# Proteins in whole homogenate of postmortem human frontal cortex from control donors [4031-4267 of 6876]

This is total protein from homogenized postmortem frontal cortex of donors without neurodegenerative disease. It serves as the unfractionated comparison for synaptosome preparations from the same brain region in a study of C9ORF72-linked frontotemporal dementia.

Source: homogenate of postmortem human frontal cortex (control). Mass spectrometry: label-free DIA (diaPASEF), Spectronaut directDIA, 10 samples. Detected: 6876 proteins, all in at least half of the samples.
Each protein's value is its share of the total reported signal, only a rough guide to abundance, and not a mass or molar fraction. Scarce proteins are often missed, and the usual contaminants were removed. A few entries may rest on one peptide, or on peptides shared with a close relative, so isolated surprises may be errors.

| gene | name | amount (ppm) | seen in |
| --- | --- | --- | --- |
| CLPTM1 | Putative lipid scramblase CLPTM1 | 12 | 10/10 |
| KLHL42 | Kelch-like protein 42 | 12 | 10/10 |
| RNF214 | RING finger protein 214 | 12 | 10/10 |
| SYPL1 | Synaptophysin-like protein 1 | 12 | 10/10 |
| IGHV3-64D | Immunoglobulin heavy variable 3-64D | 12 | 9/10 |
| EML3 | Echinoderm microtubule-associated protein-like 3 | 12 | 10/10 |
| PCSK2 | Neuroendocrine convertase 2 | 12 | 10/10 |
| TCOF1 | Treacle protein | 12 | 10/10 |
| TUSC2 | Tumor suppressor candidate 2 | 12 | 9/10 |
| MLC1 | Membrane protein MLC1 | 12 | 10/10 |
| LDHD | Probable D-lactate dehydrogenase, mitochondrial | 12 | 10/10 |
| PSMG1 | Proteasome assembly chaperone 1 | 12 | 10/10 |
| PREX1 | Phosphatidylinositol 3,4,5-trisphosphate-dependent Rac exchanger 1 protein | 12 | 10/10 |
| HSDL1 | Inactive hydroxysteroid dehydrogenase-like protein 1 | 12 | 9/10 |
| SERINC1 | Serine incorporator 1 | 12 | 10/10 |
| DNAJC19 | Mitochondrial import inner membrane translocase subunit TIM14 | 12 | 10/10 |
| CTSG | Cathepsin G | 12 | 9/10 |
| UMPS | Uridine 5'-monophosphate synthase | 12 | 10/10 |
| ARHGAP25 | Rho GTPase-activating protein 25 | 12 | 10/10 |
| GRSF1 | G-rich sequence factor 1 | 12 | 9/10 |
| KCTD21 | BTB/POZ domain-containing protein KCTD21 | 12 | 10/10 |
| MFSD6 | Major facilitator superfamily domain-containing protein 6 | 12 | 9/10 |
| BORCS7 | BLOC-1-related complex subunit 7 | 12 | 10/10 |
| EFR3B | Protein EFR3 homolog B | 12 | 9/10 |
| ARMC8 | Armadillo repeat-containing protein 8 | 12 | 10/10 |
| LYPLA2 | Acyl-protein thioesterase 2 | 12 | 9/10 |
| DBR1 | Lariat debranching enzyme | 12 | 10/10 |
| METTL5 | rRNA N(6)-adenosine-methyltransferase METTL5 | 12 | 10/10 |
| GTF2F1 | General transcription factor IIF subunit 1 | 12 | 10/10 |
| SURF4 | Surfeit locus protein 4 | 12 | 7/10 |
| MFGE8 | Lactadherin | 12 | 10/10 |
| ECHDC2 | Enoyl-CoA hydratase domain-containing protein 2, mitochondrial | 12 | 10/10 |
| QPCT | Glutaminyl-peptide cyclotransferase | 12 | 7/10 |
| PIK3CA | Phosphatidylinositol 4,5-bisphosphate 3-kinase catalytic subunit alpha isoform | 12 | 10/10 |
| SDF2L1 | Stromal cell-derived factor 2-like protein 1 | 12 | 9/10 |
| TACC1 | Transforming acidic coiled-coil-containing protein 1 | 12 | 10/10 |
| SNW1 | SNW domain-containing protein 1 | 12 | 10/10 |
| STAM2 | Signal transducing adapter molecule 2 | 12 | 10/10 |
| TMX1 | Thioredoxin-related transmembrane protein 1 | 12 | 9/10 |
| CDC40 | Pre-mRNA-processing factor 17 | 12 | 8/10 |
| NTMT1 | N-terminal Xaa-Pro-Lys N-methyltransferase 1 | 12 | 10/10 |
| MTIF3 | Translation initiation factor IF-3, mitochondrial | 12 | 10/10 |
| VPS13D | Intermembrane lipid transfer protein VPS13D | 12 | 10/10 |
| ENPP4 | Bis(5'-adenosyl)-triphosphatase ENPP4 | 12 | 9/10 |
| RPP30 | Ribonuclease P protein subunit p30 | 12 | 9/10 |
| SAMHD1 | Deoxynucleoside triphosphate triphosphohydrolase SAMHD1 | 12 | 10/10 |
| XRCC1 | DNA repair protein XRCC1 | 12 | 9/10 |
| CDC5L | Cell division cycle 5-like protein | 12 | 10/10 |
| TCEAL2 | Transcription elongation factor A protein-like 2 | 12 | 10/10 |
| HBS1L | HBS1-like protein | 12 | 10/10 |
| RIMOC1 | RAB7A-interacting MON1-CCZ1 complex subunit 1 | 12 | 10/10 |
| PTER | N-acetyltaurine hydrolase | 12 | 10/10 |
| ERLIN1 | Erlin-1 | 12 | 8/10 |
| MGST1 | Microsomal glutathione S-transferase 1 | 12 | 8/10 |
| CORO7 | Coronin-7 | 12 | 9/10 |
| BLOC1S2 | Biogenesis of lysosome-related organelles complex 1 subunit 2 | 12 | 10/10 |
| FLAD1 | FAD synthase | 12 | 9/10 |
| ABCC5 | ATP-binding cassette sub-family C member 5 | 12 | 10/10 |
| PHKG1 | Phosphorylase b kinase gamma catalytic chain, skeletal muscle/heart isoform | 12 | 8/10 |
| PHACTR3 | Phosphatase and actin regulator 3 | 12 | 10/10 |
| AGPAT5 | 1-acyl-sn-glycerol-3-phosphate acyltransferase epsilon | 12 | 10/10 |
| DNAL1 | Dynein axonemal light chain 1 | 12 | 9/10 |
| WDR18 | WD repeat-containing protein 18 | 12 | 10/10 |
| MRTO4 | mRNA turnover protein 4 homolog | 12 | 10/10 |
| SH3PXD2B | SH3 and PX domain-containing protein 2B | 12 | 10/10 |
| PHAX | Phosphorylated adapter RNA export protein | 12 | 10/10 |
| NAAA | N-acylethanolamine-hydrolyzing acid amidase | 12 | 9/10 |
| AKT1 | RAC-alpha serine/threonine-protein kinase | 12 | 10/10 |
| HSPB6 | Heat shock protein beta-6 | 12 | 9/10 |
| UNG | Uracil-DNA glycosylase | 12 | 8/10 |
| SNPH | Syntaphilin | 12 | 10/10 |
| VCPIP1 | Deubiquitinating protein VCPIP1 | 12 | 10/10 |
| FBP2 | Fructose-1,6-bisphosphatase isozyme 2 | 12 | 9/10 |
| DDA1 | DET1- and DDB1-associated protein 1 | 12 | 10/10 |
| LIMK1 | LIM domain kinase 1 | 12 | 10/10 |
| SMN1 | Survival motor neuron protein | 12 | 10/10 |
| ITGB4 | Integrin beta-4 | 12 | 10/10 |
| PXK | PX domain-containing protein kinase-like protein | 12 | 10/10 |
| SEPTIN10 | Septin-10 | 12 | 10/10 |
| ZFAND5 | AN1-type zinc finger protein 5 | 12 | 10/10 |
| ATP11B | Phospholipid-transporting ATPase IF | 12 | 8/10 |
| CTTNBP2 | Cortactin-binding protein 2 | 12 | 10/10 |
| CTSF | Cathepsin F | 12 | 9/10 |
| MELTF | Melanotransferrin | 12 | 10/10 |
| GET1 | Guided entry of tail-anchored proteins factor 1 | 12 | 8/10 |
| CAV1 | Caveolin-1 | 12 | 7/10 |
| TESC | Calcineurin B homologous protein 3 | 12 | 9/10 |
| NDUFAF4 | NADH dehydrogenase [ubiquinone] 1 alpha subcomplex assembly factor 4 | 12 | 10/10 |
| ATPAF2 | ATP synthase mitochondrial F1 complex assembly factor 2 | 12 | 10/10 |
| LMOD1 | Leiomodin-1 | 12 | 9/10 |
| PUS7 | Pseudouridylate synthase 7 homolog | 12 | 7/10 |
| TM9SF4 | Transmembrane 9 superfamily member 4 | 12 | 9/10 |
| ARHGEF11 | Rho guanine nucleotide exchange factor 11 | 12 | 10/10 |
| SYT17 | Synaptotagmin-17 | 12 | 9/10 |
| SFMBT1 | Scm-like with four MBT domains protein 1 | 12 | 7/10 |
| CMTM4 | CKLF-like MARVEL transmembrane domain-containing protein 4 | 12 | 9/10 |
| RUNDC3B | RUN domain-containing protein 3B | 12 | 8/10 |
| ANG | Angiogenin | 11 | 5/10 |
| VIPAS39 | Spermatogenesis-defective protein 39 homolog | 11 | 10/10 |
| NAA20 | N-alpha-acetyltransferase 20 | 11 | 9/10 |
| POF1B | Protein POF1B | 11 | 9/10 |
| PQBP1 | Polyglutamine-binding protein 1 | 11 | 10/10 |
| NUP205 | Nuclear pore complex protein Nup205 | 11 | 10/10 |
| RIPK2 | Receptor-interacting serine/threonine-protein kinase 2 | 11 | 9/10 |
| IRS2 | Insulin receptor substrate 2 | 11 | 10/10 |
| PMM1 | Phosphomannomutase 1 | 11 | 9/10 |
| TMOD3 | Tropomodulin-3 | 11 | 10/10 |
| SDR9C7 | Short-chain dehydrogenase/reductase family 9C member 7 | 11 | 8/10 |
| MCU | Calcium uniporter protein, mitochondrial | 11 | 8/10 |
| TMEM35A | Novel acetylcholine receptor chaperone | 11 | 9/10 |
| TCEAL6 | Transcription elongation factor A protein-like 6 | 11 | 10/10 |
| POP7 | Ribonuclease P protein subunit p20 | 11 | 10/10 |
| MON2 | Protein MON2 homolog | 11 | 10/10 |
| GPC4 | Glypican-4 | 11 | 10/10 |
| BCAR1 | Breast cancer anti-estrogen resistance protein 1 | 11 | 9/10 |
| HECW2 | E3 ubiquitin-protein ligase HECW2 | 11 | 10/10 |
| MYO1B | Unconventional myosin-Ib | 11 | 9/10 |
| ACACA | Acetyl-CoA carboxylase 1 | 11 | 10/10 |
| CNOT7 | CCR4-NOT transcription complex subunit 7 | 11 | 9/10 |
| SH3BP1 | SH3 domain-binding protein 1 | 11 | 10/10 |
| LUC7L3 | Luc7-like protein 3 | 11 | 10/10 |
| M6PR | Cation-dependent mannose-6-phosphate receptor | 11 | 10/10 |
| UBR4 | E3 ubiquitin-protein ligase UBR4 | 11 | 10/10 |
| REV1 | DNA repair protein REV1 | 11 | 9/10 |
| CIAPIN1 | Anamorsin | 11 | 10/10 |
| GLYR1 | Cytokine-like nuclear factor N-PAC | 11 | 10/10 |
| CTNNA1 | Catenin alpha-1 | 11 | 10/10 |
| NUP160 | Nuclear pore complex protein Nup160 | 11 | 10/10 |
| LRRC58 | Leucine-rich repeat-containing protein 58 | 11 | 9/10 |
| HLA-B | HLA class I histocompatibility antigen, B alpha chain | 11 | 10/10 |
| MICU1 | Calcium uptake protein 1, mitochondrial | 11 | 9/10 |
| KDM1A | Lysine-specific histone demethylase 1A | 11 | 10/10 |
| TRIM21 | E3 ubiquitin-protein ligase TRIM21 | 11 | 10/10 |
| EIF2B4 | Translation initiation factor eIF2B subunit delta | 11 | 10/10 |
| ELP1 | Elongator complex protein 1 | 11 | 10/10 |
| GPX3 | Glutathione peroxidase 3 | 11 | 10/10 |
| EEFSEC | Selenocysteine-specific elongation factor | 11 | 10/10 |
| RRM1 | Ribonucleoside-diphosphate reductase large subunit | 11 | 10/10 |
| TNPO3 | Transportin-3 | 11 | 9/10 |
| IFFO1 | Non-homologous end joining factor IFFO1 | 11 | 9/10 |
| SCAPER | S phase cyclin A-associated protein in the endoplasmic reticulum | 11 | 10/10 |
| EGFR | Epidermal growth factor receptor | 11 | 10/10 |
| ARHGAP20 | Rho GTPase-activating protein 20 | 11 | 6/10 |
| SLC35F6 | Solute carrier family 35 member F6 | 11 | 8/10 |
| NUP85 | Nuclear pore complex protein Nup85 | 11 | 10/10 |
| MRPS22 | Small ribosomal subunit protein mS22 | 11 | 9/10 |
| PITPNM2 | Membrane-associated phosphatidylinositol transfer protein 2 | 11 | 10/10 |
| ATG101 | Autophagy-related protein 101 | 11 | 8/10 |
| NGEF | Ephexin-1 | 11 | 9/10 |
| NKIRAS1 | NF-kappa-B inhibitor-interacting Ras-like protein 1 | 11 | 10/10 |
| NMD3 | 60S ribosomal export protein NMD3 | 11 | 10/10 |
| IGHV3-16 | Probable non-functional immunoglobulin heavy variable 3-16 | 11 | 7/10 |
| DPP8 | Dipeptidyl peptidase 8 | 11 | 10/10 |
| PELO | Protein pelota homolog | 11 | 9/10 |
| MRPL46 | Large ribosomal subunit protein mL46 | 11 | 9/10 |
| FEN1 | Flap endonuclease 1 | 11 | 10/10 |
| GRN | Progranulin | 11 | 9/10 |
| LIAS | Lipoyl synthase, mitochondrial | 11 | 10/10 |
| RAB9B | Ras-related protein Rab-9B | 11 | 10/10 |
| SGSH | N-sulphoglucosamine sulphohydrolase | 11 | 10/10 |
| DDR1 | Epithelial discoidin domain-containing receptor 1 | 11 | 10/10 |
| THEM6 | Protein THEM6 | 11 | 9/10 |
| MRPS35 | Small ribosomal subunit protein mS35 | 11 | 10/10 |
| ATXN2 | Ataxin-2 | 11 | 10/10 |
| FABP4 | Fatty acid-binding protein, adipocyte | 11 | 6/10 |
| EMID1 | EMI domain-containing protein 1 | 11 | 8/10 |
| PRPF3 | U4/U6 small nuclear ribonucleoprotein Prp3 | 11 | 10/10 |
| GALK2 | N-acetylgalactosamine kinase | 11 | 8/10 |
| HPF1 | Histone PARylation factor 1 | 11 | 10/10 |
| C7orf25 | UPF0415 protein C7orf25 | 11 | 9/10 |
| SPG21 | Maspardin | 11 | 10/10 |
| NADK | NAD kinase | 11 | 10/10 |
| TBR1 | T-box brain protein 1 | 11 | 10/10 |
| DDX18 | ATP-dependent RNA helicase DDX18 | 11 | 10/10 |
| PNMA1 | Paraneoplastic antigen Ma1 | 11 | 10/10 |
| EFNB2 | Ephrin-B2 | 11 | 10/10 |
| CTIF | CBP80/20-dependent translation initiation factor | 11 | 10/10 |
| ARHGEF25 | Rho guanine nucleotide exchange factor 25 | 11 | 10/10 |
| SDC2 | Syndecan-2 | 11 | 10/10 |
| PABPC1L2A | Polyadenylate-binding protein 1-like 2 | 11 | 9/10 |
| EVI5L | EVI5-like protein | 11 | 8/10 |
| SEZ6L | Seizure 6-like protein | 11 | 9/10 |
| PDLIM1 | PDZ and LIM domain protein 1 | 11 | 10/10 |
| LSG1 | Large subunit GTPase 1 homolog | 11 | 9/10 |
| USF1 | Upstream stimulatory factor 1 | 11 | 9/10 |
| TP53I11 | Tumor protein p53-inducible protein 11 | 11 | 7/10 |
| MRPS25 | Small ribosomal subunit protein mS25 | 11 | 9/10 |
| PLXND1 | Plexin-D1 | 11 | 10/10 |
| COMMD9 | COMM domain-containing protein 9 | 11 | 10/10 |
| NFATC4 | Nuclear factor of activated T-cells, cytoplasmic 4 | 11 | 9/10 |
| CHML | Rab proteins geranylgeranyltransferase component A 2 | 11 | 9/10 |
| GOLM1 | Golgi membrane protein 1 | 11 | 10/10 |
| TOP3B | DNA topoisomerase 3-beta-1 | 11 | 10/10 |
| KIAA1143 | Uncharacterized protein KIAA1143 | 11 | 10/10 |
| ARAF | Serine/threonine-protein kinase A-Raf | 11 | 8/10 |
| LARP7 | La-related protein 7 | 11 | 10/10 |
| GBE1 | 1,4-alpha-glucan-branching enzyme | 11 | 10/10 |
| CYB5B | Cytochrome b5 type B | 11 | 10/10 |
| FBXO38 | F-box only protein 38 | 11 | 10/10 |
| OSBPL6 | Oxysterol-binding protein-related protein 6 | 11 | 10/10 |
| DDB2 | DNA damage-binding protein 2 | 11 | 9/10 |
| TMEM43 | Transmembrane protein 43 | 11 | 9/10 |
| PTPRK | Receptor-type tyrosine-protein phosphatase kappa | 11 | 10/10 |
| ARHGEF12 | Rho guanine nucleotide exchange factor 12 | 11 | 10/10 |
| YES1 | Tyrosine-protein kinase Yes | 11 | 9/10 |
| TCEA2 | Transcription elongation factor A protein 2 | 11 | 10/10 |
| ADCY2 | Adenylate cyclase type 2 | 11 | 10/10 |
| RBP4 | Retinol-binding protein 4 | 11 | 10/10 |
| ARHGAP31 | Rho GTPase-activating protein 31 | 11 | 9/10 |
| VPS9D1 | VPS9 domain-containing protein 1 | 11 | 10/10 |
| NINJ2 | Ninjurin-2 | 11 | 7/10 |
| MRM3 | rRNA methyltransferase 3, mitochondrial | 11 | 10/10 |
| SQSTM1 | Sequestosome-1 | 11 | 10/10 |
| DAPK3 | Death-associated protein kinase 3 | 11 | 10/10 |
| FCGBP | IgGFc-binding protein | 11 | 10/10 |
| COMMD6 | COMM domain-containing protein 6 | 11 | 10/10 |
| DOCK3 | Dedicator of cytokinesis protein 3 | 11 | 9/10 |
| ULK3 | Serine/threonine-protein kinase ULK3 | 11 | 10/10 |
| BRD4 | Bromodomain-containing protein 4 | 11 | 10/10 |
| RBM10 | RNA-binding protein 10 | 11 | 10/10 |
| RNF20 | E3 ubiquitin-protein ligase BRE1A | 11 | 10/10 |
| KHDRBS2 | KH domain-containing, RNA-binding, signal transduction-associated protein 2 | 11 | 8/10 |
| SEPHS1 | Selenide, water dikinase 1 | 11 | 10/10 |
| VKORC1L1 | Vitamin K epoxide reductase complex subunit 1-like protein 1 | 11 | 9/10 |
| POFUT1 | GDP-fucose protein O-fucosyltransferase 1 | 11 | 9/10 |
| RAB40C | Ras-related protein Rab-40C | 11 | 9/10 |
| CCZ1B/CCZ1 | Vacuolar fusion protein CCZ1 homolog B | 11 | 10/10 |
| AACS | Acetoacetyl-CoA synthetase | 11 | 8/10 |
| CMAHP | Inactive cytidine monophosphate-N-acetylneuraminic acid hydroxylase | 11 | 8/10 |
| PPM1G | Protein phosphatase 1G | 11 | 10/10 |
| FLNC | Filamin-C | 11 | 10/10 |
| LPCAT1 | Lysophosphatidylcholine acyltransferase 1 | 11 | 9/10 |
| F5 | Coagulation factor V | 11 | 10/10 |
| HECTD1 | E3 ubiquitin-protein ligase HECTD1 | 11 | 10/10 |
| RAB40B | Ras-related protein Rab-40B | 11 | 10/10 |
| SEC61G | Protein transport protein Sec61 subunit gamma | 11 | 10/10 |
| FAM185A | Protein FAM185A | 11 | 10/10 |